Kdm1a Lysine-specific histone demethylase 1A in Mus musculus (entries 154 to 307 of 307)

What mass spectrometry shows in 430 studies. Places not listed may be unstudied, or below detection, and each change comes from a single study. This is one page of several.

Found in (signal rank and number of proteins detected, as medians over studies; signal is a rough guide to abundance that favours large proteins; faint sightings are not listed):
* fetal liver HSPCs — #2100 of 3800 (1 study)
* cortical neurons — #2600 of 5800 (6 studies, 1100 to 3300)
* LM3 cells — #2600 of 5800 (1 study)
* immortalized bone marrow-derived macrophages — #2500 of 5100 (3 studies, 1400 to 2500)
* lens — #1900 of 3100 (2 studies, 1900 to 2000)
* bone marrow monocytes — #2200 of 4100 (1 study)
* osteoclasts — #2000 of 3400 (1 study)
* lung fibroblasts — #2900 of 7100 (1 study)
* RAW264.7 cells — #2500 of 5300 (3 studies, 1700 to 2900)
* hypothalamus — #2800 of 6300 (3 studies, 2600 to 3800)
* mesangial cells — #2100 of 3500 (1 study)
* colon (Mus musculus with Citrobacter rodentium) — #2400 of 4700 (1 study)
* liver sinusoidal endothelial cells — #2900 of 6500 (1 study)
* dentate gyrus granule cell layer — #2200 of 3700 (1 study)
* skeletal muscle — #3200 of 7500 (2 studies, 1900 to 4400)
* NIH-3T3 cells — #2800 of 5700 (5 studies, 2500 to 3700)
* heart — #2800 of 5700 (8 studies, middle half 2300 to 3100)
* forebrain — #3200 of 7600 (1 study)
* cortex — #3100 of 6700 (1 study)
* mini-oocytes — #2900 of 6000 (1 study)
* marginal zone B cells — #2600 of 4900 (1 study)
* splenic marginal zone B cells — #2600 of 4900 (1 study)
* activated CD4+ T cells — #2600 of 4800 (1 study)
* gastric epithelial cells — #2500 of 4400 (1 study)
* dorsal root ganglion — #3400 of 7900 (3 studies, 3200 to 3900)
* lung adenocarcinoma cells — #2800 of 5500 (1 study)
* natural killer cells — #2600 of 4600 (1 study)
* left ventricle — #2700 of 5000 (2 studies, 1800 to 3700)
* forebrain excitatory neurons — #2700 of 4700 (1 study)
* tenocytes — #3100 of 6200 (1 study)
* cortical cultures (Mus musculus with Human alphaherpesvirus 1) — #2500 of 4100 (1 study)
* forepaw — #2300 of 3500 (1 study)
* blood myeloid cells — #3100 of 6000 (1 study)
* Th17 cells — #3100 of 6000 (1 study)
* NCU10K cells — #2400 of 3600 (1 study)
* peritoneal macrophages — #3300 of 6800 (1 study)
* naive CD8+ T cells — #2700 of 4700 (2 studies, 2400 to 3000)
* naive CD4+ T cells — #2700 of 4500 (1 study)
* Hoxb8-derived neutrophils — #2500 of 3900 (1 study)
* lung neutrophils — #2500 of 4000 (2 studies, 2400 to 2700)
* forearm bone — #3200 of 6400 (1 study)
* pelvis — #3200 of 6100 (1 study)
* CLU177 cells — #2600 of 4100 (1 study)
* cortical cultures — #2700 of 4200 (1 study)
* hippocampus — #3400 of 6800 (9 studies, middle half 2900 to 4300)
* hippocampal neurons — #3700 of 8000 (1 study)
* striatum — #3900 of 8800 (1 study)
* brain endothelial cells — #3100 of 5500 (3 studies, 1800 to 4100)
* peritoneal mast cells — #2900 of 4700 (1 study)
* brain — #3700 of 7400 (11 studies, middle half 3400 to 4000)
* heart left ventricle — #3100 of 5100 (1 study)
* splenic red pulp macrophages — #3500 of 6400 (1 study)
* pancreas — #3800 of 7400 (2 studies, 3000 to 4500)
* MH22a cells — #3500 of 6300 (1 study)
* hepatocytes — #3600 of 6600 (3 studies, 2000 to 4100)
* Paneth cells — #3000 of 4600 (1 study)
* femur — #3600 of 6200 (1 study)
* Paneth cells (Mus musculus with Salmonella enterica) — #3100 of 4600 (1 study)
* cerebellum — #3700 of 6600 (5 studies, 1700 to 4000)
* peritoneal exudate cells — #3300 of 4700 (1 study)
* pericytes — #3400 of 5000 (1 study)
* cerebral cortex — #4000 of 6800 (5 studies, 1200 to 4700)
* diaphragm — #4200 of 6100 (1 study)
* glomerulus — #4400 of 6300 (3 studies, 4000 to 5600)
* thalamus — #5300 of 8800 (1 study)

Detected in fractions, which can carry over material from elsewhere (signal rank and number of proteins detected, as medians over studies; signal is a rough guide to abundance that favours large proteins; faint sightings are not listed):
* embryonic stem cells, nuclear extract — #290 of 3200 (2 studies, 190 to 380)
* embryonic fibroblasts, chromatin gradient fraction 4 — #260 of 1900 (1 study)
* C2C12 cells, nucleus — #490 of 5800 (1 study)
* early differentiated embryonic stem cells, chromatin — #460 of 4200 (1 study)
* mesothelial cells, membranes — #590 of 6000 (1 study)
* small intestinal epithelial cells, membranes — #670 of 6400 (1 study)
* epiblast stem cells, chromatin — #580 of 4000 (1 study)
* forebrain excitatory neurons, nucleus — #430 of 2100 (1 study)
* brain, nucleus — #520 of 3100 (1 study)
* embryonic stem cells, nucleus — #610 of 4200 (3 studies, 500 to 790)
* embryonic stem cells, chromatin — #610 of 3900 (4 studies, 360 to 710)
* liver, nucleus — #560 of 2800 (1 study)
* brain, pericentric heterochromatin — #570 of 2800 (1 study)
* retina outer nuclear layer, outer nuclear layer — #610 of 3200 (1 study)
* hepatic stellate cells, membranes — #740 of 3900 (1 study)
* small intestinal epithelial cells, cytosol — #830 of 4900 (1 study)
* liver, pericentric heterochromatin — #600 of 2100 (1 study)
* bone marrow, membranes — #1200 of 8500 (1 study)
* pluripotent stem cells, chromatin — #980 of 5600 (1 study)
* embryonic stem cells, mitotic chromosomes — #800 of 3100 (1 study)
* mesothelial cells, cytosol — #1100 of 4200 (1 study)
* stem cells, chromatin — #1100 of 4600 (1 study)
* embryonic stem cells, cytosol — #960 of 3300 (1 study)
* pancreas, soluble fraction — #1200 of 4000 (1 study)
* lung, nuclear extract — #1700 of 7400 (1 study)
* liver, nuclear extract — #1900 of 6500 (1 study)

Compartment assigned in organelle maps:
* nucleus — kidney, liver

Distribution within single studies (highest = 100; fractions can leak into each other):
* blastocyst 100, morula 49, 8-cell embryo 46, MII oocytes 43, down to late 2-cell embryo 19
* bone marrow 100, spleen 83, small intestine 79, large intestine 58, down to subcutaneous white adipose tissue 32
* paw skin 100, dorsal root ganglion 73, sciatic nerve 26, dorsal spinal cord 26
* fractions of neural stem cells: nucleus 100, whole 31, cytosol 15
* fractions of 4T1 cells: small extracellular vesicles 100, large extracellular vesicles 94, 2800 g pellet 86, motile vesicles 46, down to blebbisomes 44

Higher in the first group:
* mouse oocytes and preimplantation embryos; 8-cell embryo vs 4-cell embryo: 2.2× (n=3)
* blastocysts from C57BL/6J female x PWK/PhJ male mice, cultured in vitro from 8-cell embryos vs full-grown oocytes of C57BL/6J female mice; blastocyst vs full-grown oocyte: quantified only in Blastocyst (n=2)
* cerebral cortex of 10-day-old mice; Pex2 knockout vs control: 1.5× (n=5)
* decellularized extracellular matrix of colon from mice; DSS colitis day 80 vs healthy: 3.8× (n=5)
* mouse embryonic fibroblasts and early iPSC colonies during reprogramming with Yamanaka factors; CYLD-deficient vs wild-type, day 4 of reprogramming: 1.5× (n=3)
* mouse embryonic fibroblasts and early iPSC colonies during reprogramming with Yamanaka factors; day 3 vs day 0 of reprogramming, wild-type: 1.6× (n=3)
* mouse embryonic fibroblasts and early iPSC colonies during reprogramming with Yamanaka factors; day 3 vs day 0 of reprogramming, CYLD-deficient: 1.6× (n=3)
* mouse CCE embryonic stem cells; wild-type LSD1 rescue vs Lsd1 knockout: 1.4× (n=4)
* mouse CCE embryonic stem cells; catalytic-mutant LSD1 (A540E/K662A) rescue vs Lsd1 knockout: 1.3× (n=4)
* mouse NIH-3T3 fibroblasts; valinomycin with oleic acid vs valinomycin alone: quantified only in Valinomycin + oleic acid (n=3)

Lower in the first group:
* secreted proteins in concentrated culture supernatant of mouse 9091 pancreatic cancer cells; trametinib plus nintedanib (7 days) vs untreated: quantified only in 9091 control (n=3)
* primary B cells from mouse lymph nodes; activated vs naive: 1.6× (n=3)
* cytoplasmic fraction of bone marrow cells from INR leukemic mice co-cultured with bone marrow endothelial cells; Compound 27 Elovl1 inhibitor (5 days) vs vehicle: 1.6× (n=3)
* brain of C57BL/6J mice; 4 weeks vs 1 week of age: 2.1× (n=9)
* mouse CCE embryonic stem cells; Lsd1 knockout vs wild type: 1.3× (n=4)
* neutrophils differentiated from mouse Hoxb8 cells for 4 days vs mouse Hoxb8 cell-derived progenitors, before differentiation; day 4 neutrophils vs day 0 progenitors, control cells: 2× (n=3)
* kidney of C57BL/6J mice; 4 weeks vs 1 week of age: 1.9× (n=10)
* liver of mice; advanced NASH (fibrotic) vs normal: 3.2× (n=8)
* distant normal liver tissue of mice with hepatocellular carcinoma; HCC recurrence vs no recurrence: 1.5× (n=7)
* cultured primary mouse mast cells; IgE and IL-4 vs untreated: 1.9× (n=4)
* neocortex lysate of CD-1 mice; P0 vs E17: 1.8× (n=3)
* mouse NIH/3T3 fibroblasts; cycloheximide vs control: 1.8× (n=4)
* oocytes isolated from mouse ovaries; postnatal day 10 vs day 5: 1.7× (n=6)
* pancreatic islets of female mice; beta-cell Vps41 knockout vs floxed control: 1.8× (n=3)
* visceral white adipose tissue of adult male C57BL/6 mice; high-fat diet vs control diet: 2.9× (n=6)

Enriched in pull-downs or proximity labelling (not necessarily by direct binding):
* immunoprecipitates from brain hemispheres of newborn (P0) mice; anti-MYT1L pull-down vs IgG control, in wild-type mice: 5000× (n=3)
* immunoprecipitates from brain hemispheres of newborn (P0) mice; anti-MYT1L pull-down vs IgG control, in heterozygous Myt1l mutant mice: quantified only in HET MYT1L IP (n=3)
* immunoprecipitates from brain hemispheres of newborn (P0) mice; anti-MYT1L pull-down vs IgG control, in homozygous Myt1l mutant mice: 2100× (n=3)
* BioID streptavidin pull-downs from cultured mouse cortical neurons; MECP2 BioID pull-down vs luciferase BioID control: 2.3× (n=3)
* streptavidin pull-downs from mouse embryonic stem cells stably expressing BirA* fusion proteins; BirA*-LSD1 pull-down vs BirA*-NLS, before retinoic acid: 700× (n=4)
* streptavidin pull-downs from mouse embryonic stem cells stably expressing BirA* fusion proteins; BirA*-LSD1 pull-down vs BirA*-NLS, retinoic acid for 24 h: 970× (n=4)
* streptavidin pull-downs from mouse embryonic stem cells stably expressing BirA* fusion proteins; BirA*-LSD1 pull-down vs BirA*-NLS, retinoic acid for 66 h: 1200× (n=4)
* control-antibody and anti-ESRRB chromatin immunoprecipitates from crosslinked mouse E14 embryonic stem cells; anti-ESRRB IP vs control antibody IP, asynchronous cells: quantified only in Asyn ESRRB IP (n=3)
* anti-FLAG pull-downs from nuclear extracts of mouse embryonic stem cells; Flag-SUZ12-L pull-down vs untagged Suz12 knockout: quantified only in SUZ12-L rescue (n=3)
* streptavidin pull-downs from mouse embryonic stem cells; ADNP-Avi-3xFLAG pull-down vs untagged control: quantified only in ADNP bait (n=3)
* anti-FLAG pull-downs from Hdac1/2 double-knockout mouse embryonic stem cells; wild-type HDAC1-Flag pull-down vs no-rescue control pull-down: quantified only in HDAC1 WT (n=4)
* anti-KLF5 and control IgG immunoprecipitations from mouse E14 embryonic stem cells; KLF5 antibody pull-down vs IgG control: 10× (n=3)
* streptavidin pull-downs from mouse gastruloids expressing a p300 proximity-labelling fusion; biotin-labelled p300 proximity pull-down vs no-biotin control: 8.2× (n=3)
* ChIP pull-downs of crosslinked chromatin from mouse liver; TRF2 ChIP vs IgG ChIP: 2.1× (n=4)
* anti-KLF5 and control IgG immunoprecipitations from mouse trophoblast stem cells; KLF5 antibody pull-down vs IgG control: quantified only in TSC KLF5 (n=3)

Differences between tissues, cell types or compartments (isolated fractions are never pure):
* extracellular vesicles from mouse 4T1 breast cancer cells; MoVes vs small EVs: 1.9× lower (n=3)
* extracellular vesicles from mouse 4T1 breast cancer cells; MoVes vs large EVs: 2.3× lower (n=3)
* Mus musculus; dorsal spinal cord vs dorsal root ganglia: 2.8× lower (n=6)
* Mus musculus nuclear extract; kidney vs liver, ZT4: 1.8× lower (n=3)
* mouse neural stem cells; nucleus vs whole cell input: 3.3× higher (n=4)
* mouse neural stem cells; nucleus vs cytosol: 6.4× higher (n=4)
* Mus musculus; sorted mast cells vs total peritoneal exudate cells: 1.6× higher (n=6)
* Mus musculus; outer nuclear layer vs photoreceptor segments, in control mice: 2.2× higher (n=6)
* Mus musculus T-cell blasts; TIS vs parental cell lysate: 3.9× lower (n=3)
* Mus musculus; thymus vs spleen: 2.9× higher (n=3)

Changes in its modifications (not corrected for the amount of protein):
* S132 phosphorylation (Q6ZQ88): mouse NIH3T3 cell clones stably expressing human Erk1; day 3 vs day 1 after plating, Erk1 R84H: 2.4× higher (n=3)
* S138 phosphorylation (Q6ZQ88): mouse NIH3T3 cell clones stably expressing human Erk1; day 3 vs day 1 after plating, Erk1 R84H: 2.1× higher (n=3)
* S167 phosphorylation (Q6ZQ88): mouse Ba/F3 pro-B cells expressing JAK2; JAK2 V617F vs wild-type JAK2, both untreated: 1.7× higher (n=4)
* S70 phosphorylation (Q6ZQ88): mouse Ba/F3 pro-B cells expressing JAK2; ruxolitinib and EPO vs EPO alone, wild-type JAK2: 1.8× higher (n=4)
* S850 phosphorylation (Q6ZQ88): mouse Ba/F3 pro-B cells expressing JAK2; EPO vs untreated, wild-type JAK2: 1.7× lower (n=4)
* T105 phosphorylation (Q6ZQ88): mouse Ba/F3 pro-B cells expressing JAK2; JAK2 V617F vs wild-type JAK2, both untreated: 1.6× higher (n=4)
* T105 phosphorylation (Q6ZQ88): ULK1/ULK2 double knockout mouse embryonic fibroblasts; HBSS starvation (1 h) vs fed DMEM, in ULK1-re-expressing cells: 1.6× lower (n=5)